## 5575980, Uncharacterized protein, Aedes aegypti

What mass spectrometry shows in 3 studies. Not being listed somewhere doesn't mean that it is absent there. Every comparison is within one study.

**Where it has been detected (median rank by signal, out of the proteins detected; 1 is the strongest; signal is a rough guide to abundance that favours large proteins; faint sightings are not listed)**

- testis (Aedes aegypti with Wolbachia pipientis) | #350 of 2400 (1 study)
- midgut | #700 of 2900 (1 study)
- adult female | #280 of 450 (1 study)
- larva | #520 of 860 (1 study)

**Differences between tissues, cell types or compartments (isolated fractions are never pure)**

- early embryo vs testis — Aedes aegypti — 14× lower (n=3)